Title: NLRP9 – NACHT, LRR and PYD domains-containing protein 9, Bos taurus

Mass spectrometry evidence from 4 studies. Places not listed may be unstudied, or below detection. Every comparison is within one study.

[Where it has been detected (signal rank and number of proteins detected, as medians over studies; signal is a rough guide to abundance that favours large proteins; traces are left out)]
• 8-12 cell embryo  rank 60 of 1600 (1 study)
• embryo  rank 71 of 1700 (1 study)
• 4-6 cell embryo  rank 84 of 1600 (1 study)
• oocytes  rank 60 of 840 (1 study)
• blastocyst  rank 130 of 2200 (2 studies, 97 to 160)